Small ribosomal subunit protein eS21 (RPS21), Oryza sativa

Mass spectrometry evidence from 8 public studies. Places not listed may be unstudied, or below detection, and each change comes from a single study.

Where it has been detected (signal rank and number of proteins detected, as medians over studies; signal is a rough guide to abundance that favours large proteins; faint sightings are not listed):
  seed — rank 190 of 6000 (1 study)
  shoot — rank 630 of 4300 (1 study)
  shoot (Oryza sativa with Rhizoctonia solani) — rank 650 of 4300 (1 study)
  leaf — rank 950 of 6200 (5 studies, 530 to 3600)
  cultured cells — rank 700 of 1900 (1 study)
  seedling — rank 1500 of 4200 (1 study)

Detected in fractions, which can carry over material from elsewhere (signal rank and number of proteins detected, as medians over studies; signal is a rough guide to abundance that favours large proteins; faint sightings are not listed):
  shoot, extracellular vesicles — rank 570 of 3900 (1 study)
  shoot, extracellular vesicles (Oryza sativa with Rhizoctonia solani) — rank 700 of 3300 (1 study)

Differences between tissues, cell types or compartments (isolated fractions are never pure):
  Oryza sativa | seed vs leaf | 8-fold higher (n=3)